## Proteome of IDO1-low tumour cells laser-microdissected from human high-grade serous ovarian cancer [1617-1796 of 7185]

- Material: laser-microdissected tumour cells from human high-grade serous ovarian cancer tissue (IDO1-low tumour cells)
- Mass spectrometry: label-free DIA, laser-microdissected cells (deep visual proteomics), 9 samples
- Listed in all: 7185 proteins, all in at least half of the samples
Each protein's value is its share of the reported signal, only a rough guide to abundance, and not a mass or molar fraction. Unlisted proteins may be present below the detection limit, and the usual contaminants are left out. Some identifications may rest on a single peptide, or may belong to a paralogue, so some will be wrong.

1617. ERAP1	110 ppm
1618. DDX47	110 ppm
1619. OPA1	110 ppm
1620. FAM120A	110 ppm
1621. SNAP23	110 ppm
1622. VASP	110 ppm
1623. ACOT13	110 ppm
1624. GTF3C1	110 ppm
1625. PFDN2	110 ppm
1626. FTSJ3	110 ppm
1627. CHMP3	110 ppm
1628. CUL5	110 ppm
1629. CRKL	110 ppm
1630. ENO2	100 ppm
1631. B4GALT3	100 ppm, detected in 8 of 9
1632. LAMTOR1	100 ppm
1633. ARMC10	100 ppm
1634. UQCRC2	100 ppm
1635. CSTF3	100 ppm
1636. SUPT6H	100 ppm
1637. LMCD1	100 ppm
1638. MRPS28	100 ppm
1639. DBNL	100 ppm
1640. RAB35	100 ppm
1641. PRMT5	100 ppm
1642. PNPO	100 ppm
1643. PDCD5	100 ppm
1644. RELA	100 ppm
1645. STAU1	100 ppm
1646. ARHGEF2	100 ppm
1647. CST6	100 ppm
1648. ENOPH1	100 ppm
1649. TJP2	100 ppm
1650. PSME4	100 ppm
1651. ENY2	100 ppm
1652. ALPL	100 ppm, detected in 8 of 9
1653. NUP133	100 ppm
1654. SLC25A20	100 ppm, detected in 8 of 9
1655. COL18A1	100 ppm
1656. PMPCA	100 ppm
1657. TOP2A	100 ppm
1658. PCCB	100 ppm
1659. TSPYL5	100 ppm
1660. H6PD	100 ppm
1661. TIA1	100 ppm
1662. EMG1	100 ppm
1663. EPCAM	100 ppm
1664. GFAP	100 ppm
1665. RNASET2	100 ppm
1666. DSC2	100 ppm
1667. PDCD10	100 ppm
1668. QTRT1	100 ppm
1669. XPO7	100 ppm
1670. MECP2	100 ppm
1671. PSMD12	100 ppm
1672. EIF2AK2	100 ppm
1673. PPP2R5D	100 ppm
1674. SRP68	100 ppm
1675. DPM1	100 ppm
1676. COL6A3	100 ppm
1677. TECR	100 ppm
1678. CABP7	100 ppm, detected in 7 of 9
1679. DRAP1	100 ppm
1680. TNFAIP2	100 ppm
1681. PTBP2	100 ppm, detected in 8 of 9
1682. PNPT1	100 ppm
1683. AGRN	100 ppm
1684. COTL1	100 ppm
1685. ITIH5	100 ppm, detected in 8 of 9
1686. VEZF1	100 ppm
1687. ZNF512	100 ppm
1688. CFB	100 ppm
1689. CDK1	100 ppm
1690. TRIM33	100 ppm
1691. CLIC5	100 ppm
1692. SEC23IP	100 ppm
1693. PLAA	100 ppm
1694. QKI	100 ppm
1695. NIT1	100 ppm
1696. CDC42EP4	100 ppm
1697. GRB7	100 ppm
1698. NUCB2	100 ppm
1699. CUL1	100 ppm
1700. SLC25A11	100 ppm
1701. PRRC2A	100 ppm
1702. SQSTM1	100 ppm
1703. ACAA1	100 ppm
1704. AGL	100 ppm
1705. DBI	100 ppm
1706. PLOD3	100 ppm
1707. ATP6V1B2	100 ppm
1708. THOC2	100 ppm
1709. EPS8L1	100 ppm
1710. ARL6IP4	100 ppm
1711. DPM3	99 ppm
1712. BCAT1	99 ppm
1713. TOMM40	99 ppm
1714. PPIL1	99 ppm
1715. ASPH	99 ppm
1716. FGB	99 ppm
1717. ACOT1	99 ppm
1718. SPINT1	99 ppm
1719. ABI1	99 ppm
1720. HEXA	99 ppm
1721. MSI2	99 ppm
1722. TGFBI	98 ppm
1723. LCLAT1	98 ppm
1724. CDK9	98 ppm
1725. YLPM1	98 ppm
1726. CBX5	98 ppm
1727. CUL3	98 ppm
1728. SBDS	98 ppm
1729. NDUFV3	98 ppm
1730. ASAH1	98 ppm
1731. DCTPP1	98 ppm
1732. SACM1L	98 ppm
1733. ZNF185	98 ppm
1734. RALA	97 ppm
1735. RAB1B	97 ppm
1736. PPP1CC	97 ppm
1737. PAIP1	97 ppm
1738. COLGALT1	97 ppm
1739. SREK1	97 ppm
1740. PLD3	97 ppm
1741. KIF2A	97 ppm
1742. MGST3	97 ppm
1743. ACOT9	97 ppm
1744. MRPL50	97 ppm
1745. SCP2	97 ppm
1746. CTNNBL1	97 ppm
1747. IGF2R	96 ppm
1748. NFS1	96 ppm
1749. TMEM126A	96 ppm
1750. DYNC1LI2	96 ppm
1751. PQBP1	96 ppm
1752. AAAS	96 ppm
1753. COQ8A	96 ppm
1754. SLC25A12	96 ppm
1755. GARS1	96 ppm
1756. SYNE2	96 ppm
1757. PGP	96 ppm
1758. OAS3	96 ppm
1759. PRRC2C	96 ppm
1760. XAB2	96 ppm
1761. NDUFB8	96 ppm
1762. DGLUCY	95 ppm
1763. SNX12	95 ppm
1764. GBE1	95 ppm
1765. MEMO1	95 ppm
1766. RAD21	95 ppm
1767. USP11	95 ppm
1768. KDM2A	95 ppm
1769. CD63	95 ppm
1770. ZC3H14	95 ppm
1771. YY1	95 ppm
1772. OXSR1	95 ppm
1773. DDX24	95 ppm
1774. SKIC8	95 ppm
1775. MRPL41	95 ppm
1776. PPME1	94 ppm
1777. NCAM1	94 ppm, detected in 7 of 9
1778. YES1	94 ppm
1779. MYADM	94 ppm
1780. UNG	94 ppm
1781. NELFB	94 ppm
1782. EIF3J	94 ppm
1783. MRPS27	94 ppm
1784. MRI1	94 ppm
1785. IRF9	94 ppm
1786. LNPEP	94 ppm
1787. AP1G1	93 ppm
1788. HTRA2	93 ppm
1789. PPP3CA	93 ppm
1790. EEF1E1	93 ppm
1791. GATAD2B	93 ppm
1792. ZC3H15	93 ppm
1793. IK	93 ppm
1794. METTL3	93 ppm
1795. AGO2	93 ppm
1796. ABCD3	93 ppm